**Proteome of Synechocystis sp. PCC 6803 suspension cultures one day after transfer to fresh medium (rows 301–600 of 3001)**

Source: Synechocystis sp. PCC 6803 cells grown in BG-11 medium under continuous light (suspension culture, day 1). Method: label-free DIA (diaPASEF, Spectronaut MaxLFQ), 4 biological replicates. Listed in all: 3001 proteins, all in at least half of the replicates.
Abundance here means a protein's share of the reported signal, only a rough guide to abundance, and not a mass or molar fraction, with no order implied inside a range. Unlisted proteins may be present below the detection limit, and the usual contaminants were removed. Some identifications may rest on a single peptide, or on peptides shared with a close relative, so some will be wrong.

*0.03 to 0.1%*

| gene | name |
| --- | --- |
| acsA | Acetyl-coenzyme A synthetase |
| alaS | Alanine--tRNA ligase |
| apt | Adenine phosphoribosyltransferase |
| argD | Acetylornithine aminotransferase |
| argH | Argininosuccinate lyase |
| argJ | Arginine biosynthesis bifunctional protein ArgJ |
| aroA | 3-phosphoshikimate 1-carboxyvinyltransferase |
| aroC | Chorismate synthase |
| arsI2 | Arsenate reductase ArsI2 |
| aspC | Aspartate aminotransferase |
| aspS | Aspartate--tRNA(Asp/Asn) ligase |
| bipA | Large ribosomal subunit assembly factor BipA |
| ccaA | Carbonic anhydrase |
| ccmA | Carboxysome formation protein |
| chlH | magnesium chelatase |
| chlI | Magnesium-chelatase subunit ChlI |
| clpP2 | ATP-dependent Clp protease proteolytic subunit 2 |
| cobW | CobW protein |
| comB | Probable 2-phosphosulfolactate phosphatase |
| cpcS1 | Chromophore lyase CpcS/CpeS 1 |
| cpcS2 | Chromophore lyase CpcS/CpeS 2 |
| cpcT | Chromophore lyase CpcT/CpeT |
| cphA | Cyanophycin synthetase |
| cphB | Cyanophycinase |
| crtE | dimethylallyltranstransferase |
| cynS | Cyanate hydratase |
| cysK | Cysteine synthase |
| dapA | 4-hydroxy-tetrahydrodipicolinate synthase |
| dapB | 4-hydroxy-tetrahydrodipicolinate reductase |
| dctP | C4-dicarboxylase binding protein |
| ddl | D-alanine--D-alanine ligase |
| dnaJ1 | Chaperone protein DnaJ 1 |
| dnaN | Beta sliding clamp |
| dxr | 1-deoxy-D-xylulose 5-phosphate reductoisomerase |
| dxs | 1-deoxy-D-xylulose-5-phosphate synthase |
| epsB | Exopolysaccharide export protein |
| fabF | 3-oxoacyl-[acyl-carrier-protein] synthase 2 |
| fabI | Enoyl-[acyl-carrier-protein] reductase [NADH] FabI |
| fda | Fructose-bisphosphate aldolase class 1 |
| feoB | Fe(2+) transporter FeoB |
| flpA | Protein FLAP1 homolog A |
| ftrV | Ferredoxin-thioredoxin reductase, variable chain |
| ftsH4 | ATP-dependent zinc metalloprotease FtsH 4 |
| fusB | Elongation factor G 2 |
| gad | Glutamate decarboxylase |
| galE | UDP-glucose 4-epimerase |
| glgA1 | Glycogen synthase 1 |
| glgX | Glycogen operon protein GlgX |
| glmS | Glutamine--fructose-6-phosphate aminotransferase [isomerizing] |
| glnH/glnP | Glutamine-binding periplasmic protein/glutamine transport system permease protein |
| gltA | Citrate synthase |
| gltD | NADH-glutamate synthase small subunit |
| gltX | Glutamate--tRNA ligase |
| glyA | Serine hydroxymethyltransferase |
| glyS | Glycine--tRNA ligase beta subunit |
| gpmB | Phosphoglycerate mutase |
| gpmI | 2,3-bisphosphoglycerate-independent phosphoglycerate mutase |
| gpx1 | Hydroperoxy fatty acid reductase gpx1 |
| gpx2 | Hydroperoxy fatty acid reductase Gpx2 |
| gspD | General secretion pathway protein D |
| gspE | General secretion pathway protein E |
| gst | Glutathione S-transferase |
| guaA | GMP synthase [glutamine-hydrolyzing] |
| gumB | GumB protein |
| gyrA | DNA gyrase subunit A |
| gyrB | DNA gyrase subunit B |
| hemH | Ferrochelatase |
| hhoA | Putative serine protease HhoA |
| hisD | Histidinol dehydrogenase |
| ileS | Isoleucine--tRNA ligase |
| ilvG | Acetolactate synthase |
| ilvH | Acetolactate synthase small subunit |
| infC | Translation initiation factor IF-3 |
| ispG | 4-hydroxy-3-methylbut-2-en-1-yl diphosphate synthase (ferredoxin) |
| kaiC1 | Circadian clock oscillator protein KaiC 1 |
| lepA | Elongation factor 4 |
| leuA | 2-isopropylmalate synthase |
| leuB | 3-isopropylmalate dehydrogenase |
| leuS | Leucine--tRNA ligase |
| lig | DNA ligase |
| lpxA | Acyl-[acyl-carrier-protein]--UDP-N-acetylglucosamine O-acyltransferase |
| lpxB | Lipid-A-disaccharide synthase |
| lysC | Aspartokinase |
| lysS | Lysine--tRNA ligase |
| mcpA | Methyl-accepting chemotaxis protein |
| me | Malic enzyme |
| metG | Methionine--tRNA ligase |
| minD | Septum site-determining protein MinD |
| mtnA | Methylthioribose-1-phosphate isomerase |
| murF | UDP-N-acetylmuramoyl-tripeptide--D-alanyl-D-alanine ligase |
| ndhA | NAD(P)H-quinone oxidoreductase subunit 1 |
| ndhF | NAD(P)H-quinone oxidoreductase chain 5 |
| ndhK1 | NAD(P)H-quinone oxidoreductase subunit K 1 |
| ndhM | NAD(P)H-quinone oxidoreductase subunit M |
| ndhN | NAD(P)H-quinone oxidoreductase subunit N |
| ndhO | NAD(P)H-quinone oxidoreductase subunit O |
| nhaS1 | Low-affinity Na(+)/H(+) antiporter NhaS1 |
| nhaS3 | High-affinity Na(+)/H(+) antiporter NhaS3 |
| nrtA | Nitrate/nitrite binding protein NrtA |
| nrtD | Nitrate transport protein NrtD |
| ntcA | Global nitrogen regulator |
| nusA | Transcription termination/antitermination protein NusA |
| opcA | Putative OxPP cycle protein OpcA |
| pcyA | Phycocyanobilin:ferredoxin oxidoreductase |
| petD | Cytochrome b6-f complex subunit 4 |
| phaB | Acetoacetyl-CoA reductase |
| pilC | Pilin biogenesis protein |
| pilJ | PilJ protein |
| pntA | NAD(P) transhydrogenase subunit alpha |
| ppc | Phosphoenolpyruvate carboxylase |
| prfA | Peptide chain release factor 1 |
| prlC | oligopeptidase A |
| proA1 | Gamma-glutamyl phosphate reductase 1 |
| proS | Proline--tRNA ligase |
| psbH | Photosystem II reaction center protein H |
| psbP | CyanoP |
| pstS | Phosphate-binding protein |
| purL | Phosphoribosylformylglycinamidine synthase subunit PurL |
| purM | Phosphoribosylformylglycinamidine cyclo-ligase |
| purQ | Phosphoribosylformylglycinamidine synthase subunit PurQ |
| putA | L-glutamate gamma-semialdehyde dehydrogenase |
| pyrE | Orotate phosphoribosyltransferase |
| pyrG | CTP synthase |
| rbcR | Probable RuBisCO transcriptional regulator |
| rfbB | UDP-glucuronate decarboxylase |
| rfbD | GDP-mannose 4,6-dehydratase |
| ribH | 6,7-dimethyl-8-ribityllumazine synthase |
| rnd | Ribonuclease D |
| rne | Ribonuclease E |
| rplD | Large ribosomal subunit protein uL4 |
| rplQ | Large ribosomal subunit protein bL17 |
| rplS | Large ribosomal subunit protein bL19 |
| rplY | Large ribosomal subunit protein bL25 |
| rpmB | Large ribosomal subunit protein bL28 |
| rpmE | Large ribosomal subunit protein bL31 |
| rpmI | Large ribosomal subunit protein bL35 |
| rpmJ | Large ribosomal subunit protein bL36 |
| rpoZ | DNA-directed RNA polymerase subunit omega |
| rpsF | Small ribosomal subunit protein bS6 |
| rpsR | Small ribosomal subunit protein bS18 |
| rre1 | Response regulator Rre1 |
| secA | Protein translocase subunit SecA |
| secD | Protein translocase subunit SecD |
| sepF | Cell division protein SepF |
| serS | Serine--tRNA ligase |
| sigA | RNA polymerase sigma factor SigA |
| sir | Sulfite reductase [ferredoxin] |
| sll0041 | Putative methyl-accepting chemotaxis protein sll0041 |
| sll0064 | Sll0064 protein |
| sll0103 | Uncharacterized protein sll0103 |
| sll0172 | Sll0172 protein |
| sll0224 | Sll0224 protein |
| sll0272 | Sll0272 protein |
| sll0314 | Sll0314 protein |
| sll0319 | Sll0319 protein |
| sll0395 | phosphoglycerate mutase (2,3-diphosphoglycerate-dependent) |
| sll0422 | Isoaspartyl peptidase/L-asparaginase |
| sll0446 | Sll0446 protein |
| sll0470 | Sll0470 protein |
| sll0588 | Sll0588 protein |
| sll0735 | Sll0735 protein |
| sll0837 | Sll0837 protein |
| sll0921 | NarL subfamily |
| sll1021 | Flotillin family inner membrane protein sll1021 |
| sll1033 | Sll1033 protein |
| sll1053 | Sll1053 protein |
| sll1071 | Sll1071 protein |
| sll1089 | Sll1089 protein |
| sll1188 | Sll1188 protein |
| sll1258 | Sll1258 protein |
| sll1304 | Probable ketose 3-epimerase |
| sll1305 | Sll1305 protein |
| sll1338 | Sll1338 protein |
| sll1380 | Sll1380 protein |
| sll1390 | Sll1390 protein |
| sll1404 | Putative biopolymer transport protein ExbB-like 3 |
| sll1456 | Sll1456 protein |
| sll1491 | Uncharacterized WD repeat-containing protein sll1491 |
| sll1528 | Sll1528 protein |
| sll1530 | Sll1530 protein |
| sll1654 | Universal stress protein Sll1654 |
| sll1656 | Sll1656 protein |
| sll1734 | Sll1734 protein |
| sll1735 | Uncharacterized protein sll1735 |
| sll1757 | Sll1757 protein |
| sll1769 | Thylakoid protein sll1769 |
| sll1771 | Sll1771 protein |
| sll1837 | Sll1837 protein |
| sll1862 | Sll1862 protein |
| sll1863 | Sll1863 protein |
| sll1911 | Sll1911 protein |
| sll1961 | Sll1961 protein |
| sll1979 | Sll1979 protein |
| sll5034 | Sll5034 protein |
| slr0001 | Slr0001 protein |
| slr0013 | Slr0013 protein |
| slr0038 | Slr0038 protein |
| slr0039 | Uncharacterized protein slr0039 |
| slr0058 | Slr0058 protein |
| slr0073 | Sensory transduction histidine kinase |
| slr0146 | Slr0146 protein |
| slr0147 | Slr0147 protein |
| slr0148 | Ferredoxin |
| slr0151 | Slr0151 protein |
| slr0320 | Slr0320 protein |
| slr0322 | histidine kinase |
| slr0333 | Slr0333 protein |
| slr0369 | Cation or drug efflux system protein |
| slr0374 | Uncharacterized AAA domain-containing protein ycf46 |
| slr0442 | Slr0442 protein |
| slr0453 | Probable phosphoketolase |
| slr0537 | Uncharacterized sugar kinase slr0537 |
| slr0600 | Slr0600 protein |
| slr0609 | 47 kD protein |
| slr0650 | Slr0650 protein |
| slr0670 | Slr0670 protein |
| slr0677 | Putative biopolymer transport protein ExbB-like 2 |
| slr0695 | Slr0695 protein |
| slr0708 | Slr0708 protein |
| slr0729 | Thylakoid-associated protein slr0729 |
| slr0731 | Slr0731 protein |
| slr0821 | Putative sulfur carrier protein slr0821 |
| slr0841 | Slr0841 protein |
| slr0876 | Slr0876 protein |
| slr0907 | Slr0907 protein |
| slr0909 | Slr0909 protein |
| slr0955 | Uncharacterized tRNA/rRNA methyltransferase slr0955 |
| slr1034 | Thylakoid-associated single-stranded DNA-binding protein slr1034 |
| slr1076 | Slr1076 protein |
| slr1097 | Slr1097 protein |
| slr1104 | Slr1104 protein |
| slr1139 | Thioredoxin-like protein slr1139 |
| slr1140 | 3-amino-5-hydroxybenzoic acid synthase |
| slr1223 | Epimerase family protein slr1223 |
| slr1234 | Uncharacterized HIT-like protein slr1234 |
| slr1261 | Uncharacterized protein slr1261 |
| slr1266 | Slr1266 protein |
| slr1273 | Slr1273 protein |
| slr1275 | Slr1275 protein |
| slr1276 | Slr1276 protein |
| slr1299 | UDP-glucose 6-dehydrogenase |
| slr1301 | Slr1301 protein |
| slr1322 | Metalloprotease slr1322 |
| slr1334 | Slr1334 protein |
| slr1342 | Slr1342 protein |
| slr1363 | Slr1363 protein |
| slr1409 | WD repeat-containing protein slr1409 |
| slr1410 | Uncharacterized WD repeat-containing protein slr1410 |
| slr1485 | Slr1485 protein |
| slr1512 | Slr1512 protein |
| slr1513 | Membrane-associated protein slr1513 |
| slr1540 | UDP-glucose 4-epimerase |
| slr1590 | Slr1590 protein |
| slr1600 | Slr1600 protein |
| slr1617 | Slr1617 protein |
| slr1618 | Slr1618 protein |
| slr1624 | Slr1624 protein |
| slr1694 | Activator of photopigment and puc expression |
| slr1735 | ABC transporter |
| slr1763 | Slr1763 protein |
| slr1780 | Ycf54-like protein |
| slr1794 | Slr1794 protein |
| slr1796 | Thylakoid membrane protein slr1796 |
| slr1900 | Slr1900 protein |
| slr1908 | Slr1908 protein |
| slr1909 | NarL subfamily |
| slr1926 | Slr1926 protein |
| slr1944 | Slr1944 protein |
| slr1949 | Thylakoid membrane protein slr1949 |
| slr1970 | Slr1970 protein |
| slr1975 | Renin-binding protein |
| slr2004 | Slr2004 protein |
| slr2005 | Slr2005 protein |
| slr2024 | CheY subfamily |
| slr2144 | Slr2144 protein |
| slr6012 | Slr6012 protein |
| ssb | Single-stranded DNA-binding protein 1 |
| ssl0294 | UPF0426 protein ssl0294 |
| ssl1918 | Ssl1918 protein |
| ssl1972 | UPF0367 protein ssl1972 |
| ssr1480 | RNA-binding protein |
| thf1 | Protein Thf1 |
| thiC | Phosphomethylpyrimidine synthase |
| thrC | Threonine synthase |
| thrS | Threonine--tRNA ligase |
| topA | DNA topoisomerase 1 |
| trpA | Tryptophan synthase alpha chain |
| trpB | Tryptophan synthase beta chain |
| trpS | Tryptophan--tRNA ligase |
| upp | Uracil phosphoribosyltransferase |
| ureC | Urease subunit alpha |
| valS | Valine--tRNA ligase |
| ycf3 | Photosystem I assembly protein Ycf3 |
| ycf37 | Ycf37 gene product |
| ycf39 | Ycf39 protein |
| ycf4 | Photosystem I assembly protein Ycf4 |
| ycf48 | Photosystem II assembly lipoprotein Ycf48 |
| ychF | Ribosome-binding ATPase YchF |
| yidC | Membrane protein insertase YidC |
| zam | Acetazolamide conferring resistance protein zam |